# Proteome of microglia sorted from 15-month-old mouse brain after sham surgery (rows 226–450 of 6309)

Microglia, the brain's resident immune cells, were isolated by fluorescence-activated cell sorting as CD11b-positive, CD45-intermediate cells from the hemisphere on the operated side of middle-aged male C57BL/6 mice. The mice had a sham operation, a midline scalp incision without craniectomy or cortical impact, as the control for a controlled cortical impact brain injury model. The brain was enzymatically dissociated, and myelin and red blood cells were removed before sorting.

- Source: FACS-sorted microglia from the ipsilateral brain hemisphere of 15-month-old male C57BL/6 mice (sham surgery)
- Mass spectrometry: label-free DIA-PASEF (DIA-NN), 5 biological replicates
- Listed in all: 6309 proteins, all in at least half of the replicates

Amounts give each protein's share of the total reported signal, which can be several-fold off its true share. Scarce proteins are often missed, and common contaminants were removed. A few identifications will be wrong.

| rank | gene | protein | share (ppm) | found in |
| --- | --- | --- | --- | --- |
| 226 | Cnp | 2',3'-cyclic-nucleotide 3'-phosphodiesterase | 800 | 5/5 |
| 227 | Snrpe | Small nuclear ribonucleoprotein E | 800 | 5/5 |
| 228 | Elavl1 | ELAV-like protein 1 | 800 | 5/5 |
| 229 | Actr3 | Actin-related protein 3 | 790 | 5/5 |
| 230 | Sod2 | Superoxide dismutase [Mn], mitochondrial | 790 | 5/5 |
| 231 | Rpl11 | Large ribosomal subunit protein uL5 | 790 | 5/5 |
| 232 | Psma7 | Proteasome subunit alpha type-7 | 790 | 5/5 |
| 233 | Myh9 | Myosin-9 | 790 | 5/5 |
| 234 | Itgb5 | Integrin beta-5 | 780 | 5/5 |
| 235 | Atp5f1d | ATP synthase F(1) complex subunit delta, mitochondrial | 780 | 5/5 |
| 236 | Park7 | Parkinson disease protein 7 homolog | 780 | 5/5 |
| 237 | Snu13 | NHP2-like protein 1 | 780 | 5/5 |
| 238 | Impa1 | Inositol monophosphatase 1 | 780 | 5/5 |
| 239 | Ldha | L-lactate dehydrogenase A chain | 780 | 5/5 |
| 240 | Trap1 | Heat shock protein 75 kDa, mitochondrial | 770 | 5/5 |
| 241 | Ssr1 | Translocon-associated protein subunit alpha | 770 | 5/5 |
| 242 | Qdpr | Dihydropteridine reductase | 770 | 5/5 |
| 243 | Dbi | Acyl-CoA-binding protein | 770 | 5/5 |
| 244 | Tubb2a | Tubulin beta-2A chain | 770 | 3/5 |
| 245 | Cox7c | Cytochrome c oxidase subunit 7C, mitochondrial | 770 | 5/5 |
| 246 | Rps18 | Small ribosomal subunit protein uS13 | 770 | 5/5 |
| 247 | Tubb4b | Tubulin beta-4B chain | 770 | 4/5 |
| 248 | Anxa11 | Annexin A11 | 760 | 5/5 |
| 249 | Qki | KH domain-containing RNA-binding protein QKI | 760 | 5/5 |
| 250 | Atp5mk | ATP synthase F(0) complex subunit k, mitochondrial | 760 | 5/5 |
| 251 | Tkt | Transketolase | 760 | 5/5 |
| 252 | Pcbp1 | Poly(rC)-binding protein 1 | 760 | 5/5 |
| 253 | Naga | Alpha-N-acetylgalactosaminidase | 760 | 5/5 |
| 254 | Cox6c | Cytochrome c oxidase subunit 6C | 750 | 5/5 |
| 255 | Rcc1 | Regulator of chromosome condensation | 750 | 5/5 |
| 256 | Rab6a | Ras-related protein Rab-6A | 750 | 5/5 |
| 257 | Akr1b1 | Aldo-keto reductase family 1 member B1 | 750 | 5/5 |
| 258 | Wdr1 | WD repeat-containing protein 1 | 740 | 5/5 |
| 259 | Rnaset2a/Rnaset2b | Ribonuclease T2-A | 740 | 5/5 |
| 260 | Khdrbs1 | KH domain-containing, RNA-binding, signal transduction-associated protein 1 | 740 | 5/5 |
| 261 | Acads | Short-chain specific acyl-CoA dehydrogenase, mitochondrial | 740 | 5/5 |
| 262 | Lpcat2 | Lysophosphatidylcholine acyltransferase 2 | 720 | 5/5 |
| 263 | Mlec | Malectin | 710 | 5/5 |
| 264 | Stau1 | Double-stranded RNA-binding protein Staufen homolog 1 | 710 | 5/5 |
| 265 | Fubp1 | Far upstream element-binding protein 1 | 710 | 5/5 |
| 266 | Atox1 | Copper transport protein ATOX1 | 710 | 5/5 |
| 267 | Pgk1 | Phosphoglycerate kinase 1 | 710 | 5/5 |
| 268 | Npm1 | Nucleophosmin | 710 | 5/5 |
| 269 | Atp6v0d1 | V-type proton ATPase subunit d 1 | 710 | 5/5 |
| 270 | Tmed10 | Transmembrane emp24 domain-containing protein 10 | 700 | 5/5 |
| 271 | Arsb | Arylsulfatase B | 700 | 5/5 |
| 272 | Hcls1 | Hematopoietic lineage cell-specific protein | 700 | 5/5 |
| 273 | Cirbp | Cold-inducible RNA-binding protein | 690 | 5/5 |
| 274 | Slc25a3 | Solute carrier family 25 member 3 | 690 | 5/5 |
| 275 | Rab14 | Ras-related protein Rab-14 | 690 | 5/5 |
| 276 | Sdhb | Succinate dehydrogenase [ubiquinone] iron-sulfur subunit, mitochondrial | 690 | 5/5 |
| 277 | Prkcsh | Glucosidase 2 subunit beta | 690 | 5/5 |
| 278 | Arpc2 | Actin-related protein 2/3 complex subunit 2 | 690 | 5/5 |
| 279 | Ptma | Prothymosin alpha | 690 | 5/5 |
| 280 | Snrpg | Small nuclear ribonucleoprotein G | 680 | 5/5 |
| 281 | Ak1 | Adenylate kinase isoenzyme 1 | 680 | 5/5 |
| 282 | Phb1 | Prohibitin 1 | 680 | 5/5 |
| 283 | Rps25 | Small ribosomal subunit protein eS25 | 670 | 5/5 |
| 284 | Hdac1 | Histone deacetylase 1 | 670 | 5/5 |
| 285 | Naca | Nascent polypeptide-associated complex subunit alpha, muscle-specific form | 670 | 5/5 |
| 286 | Rrbp1 | Ribosome-binding protein 1 | 670 | 5/5 |
| 287 | Cstb | Cystatin-B | 660 | 5/5 |
| 288 | Ube2v2 | Ubiquitin-conjugating enzyme E2 variant 2 | 660 | 5/5 |
| 289 | Pnp | Purine nucleoside phosphorylase | 660 | 5/5 |
| 290 | Oxct1 | Succinyl-CoA:3-ketoacid coenzyme A transferase 1, mitochondrial | 660 | 5/5 |
| 291 | Got2 | Aspartate aminotransferase, mitochondrial | 660 | 5/5 |
| 292 | Vim | Vimentin | 660 | 5/5 |
| 293 | Cbx3 | Chromobox protein homolog 3 | 650 | 5/5 |
| 294 | Ube2n | Ubiquitin-conjugating enzyme E2 N | 650 | 5/5 |
| 295 | Hadhb | Trifunctional enzyme subunit beta, mitochondrial | 650 | 5/5 |
| 296 | Sec61g | Protein transport protein Sec61 subunit gamma | 650 | 5/5 |
| 297 | Afg2a | ATPase family gene 2 protein homolog A | 650 | 5/5 |
| 298 | Slc3a2 | Amino acid transporter heavy chain SLC3A2 | 650 | 5/5 |
| 299 | Hnrnpul2 | Heterogeneous nuclear ribonucleoprotein U-like protein 2 | 650 | 5/5 |
| 300 | Pld4 | 5'-3' exonuclease PLD4 | 650 | 5/5 |
| 301 | Eif4h | Eukaryotic translation initiation factor 4H | 650 | 5/5 |
| 302 | Nutf2 | Nuclear transport factor 2 | 640 | 5/5 |
| 303 | Vcp | Transitional endoplasmic reticulum ATPase | 640 | 5/5 |
| 304 | Pycard | Apoptosis-associated speck-like protein containing a CARD | 640 | 5/5 |
| 305 | Tmed9 | Transmembrane emp24 domain-containing protein 9 | 640 | 5/5 |
| 306 | Vamp3 | Vesicle-associated membrane protein 3 | 640 | 5/5 |
| 307 | Sec61b | Protein transport protein Sec61 subunit beta | 630 | 5/5 |
| 308 | Sar1a | Small COPII coat GTPase SAR1A | 630 | 5/5 |
| 309 | Hnrnph1 | Heterogeneous nuclear ribonucleoprotein H | 630 | 5/5 |
| 310 | Psmb4 | Proteasome subunit beta type-4 | 630 | 5/5 |
| 311 | Ppp1cb | Serine/threonine-protein phosphatase PP1-beta catalytic subunit | 630 | 5/5 |
| 312 | B2m | Beta-2-microglobulin | 630 | 5/5 |
| 313 | Actr2 | Actin-related protein 2 | 630 | 5/5 |
| 314 | Arpc5 | Actin-related protein 2/3 complex subunit 5 | 620 | 5/5 |
| 315 | Pld3 | 5'-3' exonuclease PLD3 | 620 | 5/5 |
| 316 | Map4 | Microtubule-associated protein 4 | 620 | 5/5 |
| 317 | H1-3 | Histone H1.3 | 620 | 5/5 |
| 318 | Myo1f | Unconventional myosin-If | 620 | 5/5 |
| 319 | Gltp | Glycolipid transfer protein | 610 | 5/5 |
| 320 | Rbmxl1 | RNA binding motif protein, X-linked-like-1 | 610 | 5/5 |
| 321 | Ctsb | Cathepsin B | 610 | 5/5 |
| 322 | Rpn1 | Dolichyl-diphosphooligosaccharide--protein glycosyltransferase subunit 1 | 610 | 5/5 |
| 323 | Sbds | Ribosome maturation protein SBDS | 610 | 5/5 |
| 324 | Sh3bgrl3 | SH3 domain-binding glutamic acid-rich-like protein 3 | 610 | 5/5 |
| 325 | Snrpd2 | Small nuclear ribonucleoprotein Sm D2 | 610 | 5/5 |
| 326 | Hsp90aa1 | Heat shock protein HSP 90-alpha | 600 | 5/5 |
| 327 | Dhx9 | ATP-dependent RNA helicase A | 600 | 5/5 |
| 328 | Cltc | Clathrin heavy chain 1 | 600 | 5/5 |
| 329 | U2af2 | Splicing factor U2AF 65 kDa subunit | 600 | 5/5 |
| 330 | Phgdh | D-3-phosphoglycerate dehydrogenase | 590 | 5/5 |
| 331 | Rpl22 | Large ribosomal subunit protein eL22 | 590 | 5/5 |
| 332 | Rbm14 | RNA-binding protein 14 | 590 | 5/5 |
| 333 | Ngp | Neutrophilic granule protein | 580 | 5/5 |
| 334 | Cnpy2 | Protein canopy homolog 2 | 580 | 5/5 |
| 335 | Anp32e | Acidic leucine-rich nuclear phosphoprotein 32 family member E | 580 | 5/5 |
| 336 | Cbln4 | Cerebellin-4 | 580 | 5/5 |
| 337 | Aldh2 | Aldehyde dehydrogenase, mitochondrial | 580 | 5/5 |
| 338 | Hsd17b4 | Peroxisomal multifunctional enzyme type 2 | 580 | 5/5 |
| 339 | Sdha | Succinate dehydrogenase [ubiquinone] flavoprotein subunit, mitochondrial | 570 | 5/5 |
| 340 | Acadm | Medium-chain specific acyl-CoA dehydrogenase, mitochondrial | 570 | 5/5 |
| 341 | Ctsl | Procathepsin L | 570 | 5/5 |
| 342 | Gng2 | Guanine nucleotide-binding protein G(I)/G(S)/G(O) subunit gamma-2 | 570 | 5/5 |
| 343 | S100a9 | Protein S100-A9 | 570 | 5/5 |
| 344 | Hmga1 | High mobility group protein HMG-I/HMG-Y | 570 | 5/5 |
| 345 | Sri | Sorcin | 560 | 5/5 |
| 346 | Idh3a | Isocitrate dehydrogenase [NAD] subunit alpha, mitochondrial | 560 | 5/5 |
| 347 | Pgd | 6-phosphogluconate dehydrogenase, decarboxylating | 560 | 5/5 |
| 348 | Psme2 | Proteasome activator complex subunit 2 | 560 | 5/5 |
| 349 | Pon3 | Serum paraoxonase/lactonase 3 | 560 | 5/5 |
| 350 | Srsf5 | Serine/arginine-rich splicing factor 5 | 560 | 5/5 |
| 351 | Cd2bp2 | CD2 antigen cytoplasmic tail-binding protein 2 | 560 | 5/5 |
| 352 | Psmb1 | Proteasome subunit beta type-1 | 560 | 5/5 |
| 353 | Rhog | Rho-related GTP-binding protein RhoG | 550 | 5/5 |
| 354 | Abi3 | ABI gene family member 3 | 550 | 5/5 |
| 355 | Ube2i | SUMO-conjugating enzyme UBC9 | 550 | 5/5 |
| 356 | Eef2 | Elongation factor 2 | 550 | 5/5 |
| 357 | Rps3 | Small ribosomal subunit protein uS3 | 540 | 5/5 |
| 358 | Eef1b | Elongation factor 1-beta | 540 | 5/5 |
| 359 | Ywhaq | 14-3-3 protein theta | 540 | 5/5 |
| 360 | Etfb | Electron transfer flavoprotein subunit beta | 540 | 5/5 |
| 361 | Mapre1 | Microtubule-associated protein RP/EB family member 1 | 530 | 5/5 |
| 362 | Uqcrfs1 | Cytochrome b-c1 complex subunit Rieske, mitochondrial | 530 | 5/5 |
| 363 | Mocs3 | Adenylyltransferase and sulfurtransferase MOCS3 | 530 | 5/5 |
| 364 | Slc25a4 | ADP/ATP translocase 1 | 530 | 5/5 |
| 365 | Rpl23a | Large ribosomal subunit protein uL23 | 520 | 5/5 |
| 366 | C1qa | Complement C1q subcomponent subunit A | 520 | 5/5 |
| 367 | Pabpc1 | Polyadenylate-binding protein 1 | 520 | 5/5 |
| 368 | Baz1b | Tyrosine-protein kinase BAZ1B | 520 | 5/5 |
| 369 | Snx2 | Sorting nexin-2 | 520 | 5/5 |
| 370 | Etfa | Electron transfer flavoprotein subunit alpha, mitochondrial | 510 | 5/5 |
| 371 | Nup85 | Nuclear pore complex protein Nup85 | 510 | 5/5 |
| 372 | Hmgb2 | High mobility group protein B2 | 510 | 5/5 |
| 373 | Numa1 | Nuclear mitotic apparatus protein 1 | 510 | 5/5 |
| 374 | C1qbp | Complement component 1 Q subcomponent-binding protein, mitochondrial | 510 | 5/5 |
| 375 | Rbm8a | RNA-binding protein 8A | 510 | 5/5 |
| 376 | Psma5 | Proteasome subunit alpha type-5 | 510 | 5/5 |
| 377 | Alox5ap | Arachidonate 5-lipoxygenase-activating protein | 510 | 5/5 |
| 378 | Eef1g | Elongation factor 1-gamma | 510 | 5/5 |
| 379 | Idh2 | Isocitrate dehydrogenase [NADP], mitochondrial | 500 | 5/5 |
| 380 | Ssr4 | Translocon-associated protein subunit delta | 500 | 5/5 |
| 381 | Rhoa | Transforming protein RhoA | 500 | 5/5 |
| 382 | Mapk3 | Mitogen-activated protein kinase 3 | 500 | 5/5 |
| 383 | Rack1 | Small ribosomal subunit protein RACK1 | 500 | 5/5 |
| 384 | Tpd52l2 | Tumor protein D54 | 500 | 5/5 |
| 385 | Ddx17 | Probable ATP-dependent RNA helicase DDX17 | 500 | 5/5 |
| 386 | Larp1 | La-related protein 1 | 490 | 5/5 |
| 387 | Kpnb1 | Importin subunit beta-1 | 490 | 5/5 |
| 388 | Acin1 | Apoptotic chromatin condensation inducer in the nucleus | 490 | 5/5 |
| 389 | Rps12 | Small ribosomal subunit protein eS12 | 490 | 5/5 |
| 390 | Syngr1 | Synaptogyrin-1 | 480 | 5/5 |
| 391 | Glod4 | Glyoxalase domain-containing protein 4 | 480 | 5/5 |
| 392 | Sgpl1 | Sphingosine-1-phosphate lyase 1 | 480 | 5/5 |
| 393 | Hnrnph3 | Heterogeneous nuclear ribonucleoprotein H3 | 480 | 5/5 |
| 394 | Ndufa13 | NADH dehydrogenase [ubiquinone] 1 alpha subcomplex subunit 13 | 480 | 5/5 |
| 395 | Pgam1 | Phosphoglycerate mutase 1 | 480 | 5/5 |
| 396 | Eif4a1 | Eukaryotic initiation factor 4A-I | 470 | 5/5 |
| 397 | Gnb1 | Guanine nucleotide-binding protein G(I)/G(S)/G(T) subunit beta-1 | 470 | 5/5 |
| 398 | Rplp1 | Large ribosomal subunit protein P1 | 470 | 5/5 |
| 399 | Hnrnpr | Heterogeneous nuclear ribonucleoprotein Q | 470 | 5/5 |
| 400 | Fkbp1a | Peptidyl-prolyl cis-trans isomerase FKBP1A | 470 | 5/5 |
| 401 | Brk1 | Protein BRICK1 | 470 | 5/5 |
| 402 | Wasf2 | Actin-binding protein WASF2 | 460 | 5/5 |
| 403 | Hprt1 | Hypoxanthine-guanine phosphoribosyltransferase | 460 | 5/5 |
| 404 | Capza1 | F-actin-capping protein subunit alpha-1 | 460 | 5/5 |
| 405 | Glul | Glutamine synthetase | 460 | 5/5 |
| 406 | Tln1 | Talin-1 | 460 | 5/5 |
| 407 | Uqcr10 | Cytochrome b-c1 complex subunit 9 | 460 | 5/5 |
| 408 | Pdia4 | Protein disulfide-isomerase A4 | 460 | 5/5 |
| 409 | Scp2 | Sterol carrier protein 2 | 460 | 5/5 |
| 410 | Atp5f1c | ATP synthase F(1) complex subunit gamma, mitochondrial | 450 | 5/5 |
| 411 | Psma6 | Proteasome subunit alpha type-6 | 450 | 5/5 |
| 412 | Rnh1 | Ribonuclease inhibitor | 450 | 5/5 |
| 413 | Rplp0 | Large ribosomal subunit protein uL10 | 450 | 5/5 |
| 414 | Thrap3 | Thyroid hormone receptor-associated protein 3 | 450 | 5/5 |
| 415 | Ruvbl1 | RuvB-like 1 | 450 | 5/5 |
| 416 | Rpl6 | Large ribosomal subunit protein eL6 | 450 | 5/5 |
| 417 | Uqcrc2 | Cytochrome b-c1 complex subunit 2, mitochondrial | 450 | 5/5 |
| 418 | Ndufs3 | NADH dehydrogenase [ubiquinone] iron-sulfur protein 3, mitochondrial | 450 | 5/5 |
| 419 | Plp1 | Myelin proteolipid protein | 440 | 5/5 |
| 420 | Dynll1 | Dynein light chain 1, cytoplasmic | 440 | 5/5 |
| 421 | Nudt21 | Cleavage and polyadenylation specificity factor subunit 5 | 440 | 5/5 |
| 422 | Prdx6 | Peroxiredoxin-6 | 440 | 5/5 |
| 423 | Psma3 | Proteasome subunit alpha type-3 | 440 | 5/5 |
| 424 | Exosc3 | Exosome complex component RRP40 | 440 | 5/5 |
| 425 | Arpc4 | Actin-related protein 2/3 complex subunit 4 | 440 | 5/5 |
| 426 | Pea15 | Astrocytic phosphoprotein PEA-15 | 440 | 5/5 |
| 427 | Cnpy3 | Protein canopy homolog 3 | 440 | 5/5 |
| 428 | Snrpf | Small nuclear ribonucleoprotein F | 440 | 5/5 |
| 429 | Ndufs1 | NADH-ubiquinone oxidoreductase 75 kDa subunit, mitochondrial | 430 | 5/5 |
| 430 | Ube2l3 | Ubiquitin-conjugating enzyme E2 L3 | 430 | 5/5 |
| 431 | Rps13 | Small ribosomal subunit protein uS15 | 430 | 5/5 |
| 432 | Prdx4 | Peroxiredoxin-4 | 430 | 5/5 |
| 433 | Pacsin2 | Protein kinase C and casein kinase substrate in neurons protein 2 | 430 | 5/5 |
| 434 | Samhd1 | Deoxynucleoside triphosphate triphosphohydrolase SAMHD1 | 430 | 5/5 |
| 435 | Psmb10 | Proteasome subunit beta type-10 | 430 | 5/5 |
| 436 | Prkag1 | 5'-AMP-activated protein kinase subunit gamma-1 | 430 | 5/5 |
| 437 | Snrpn | Small nuclear ribonucleoprotein-associated protein N | 430 | 5/5 |
| 438 | Pcyt1a | Choline-phosphate cytidylyltransferase A | 430 | 5/5 |
| 439 | Hdgf | Hepatoma-derived growth factor | 430 | 5/5 |
| 440 | Vdac3 | Non-selective voltage-gated ion channel VDAC3 | 430 | 5/5 |
| 441 | Nucb1 | Nucleobindin-1 | 430 | 5/5 |
| 442 | Txndc12 | Thioredoxin domain-containing protein 12 | 430 | 5/5 |
| 443 | Nck1 | SH2/SH3 adapter protein Nck1 | 430 | 5/5 |
| 444 | Atp5pb | ATP synthase peripheral stalk subunit b, mitochondrial | 430 | 5/5 |
| 445 | Lmna | Prelamin-A/C | 430 | 5/5 |
| 446 | Aldh9a1 | 4-trimethylaminobutyraldehyde dehydrogenase | 420 | 5/5 |
| 447 | Ndufs5 | NADH dehydrogenase [ubiquinone] iron-sulfur protein 5 | 420 | 5/5 |
| 448 | Atp5mf | ATP synthase F(0) complex subunit f, mitochondrial | 420 | 5/5 |
| 449 | Gstm1 | Glutathione S-transferase Mu 1 | 420 | 5/5 |
| 450 | Ckmt1 | Creatine kinase U-type, mitochondrial | 420 | 5/5 |